**LDBPK_282050 – Zinc transporter, putative in Leishmania donovani**

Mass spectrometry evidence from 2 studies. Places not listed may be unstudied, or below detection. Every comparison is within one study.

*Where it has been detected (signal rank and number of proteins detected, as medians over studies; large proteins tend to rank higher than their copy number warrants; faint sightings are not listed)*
- cultured cells [no. 1100 of 5800 (2 studies, 520 to 1700)]

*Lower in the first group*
- 24 h putrescine starvation vs putrescine-supplemented 0 h [Leishmania donovani ornithine decarboxylase deletion (del-odc) promastigotes]: 2.3-fold (n=3)
- 48 h putrescine starvation vs putrescine-supplemented 0 h [Leishmania donovani ornithine decarboxylase deletion (del-odc) promastigotes]: 2.7-fold (n=3)
- 24 h spermidine starvation vs spermidine-supplemented 0 h [Leishmania donovani spermidine synthase deletion (del-spdsyn) promastigotes]: 2.8-fold (n=3)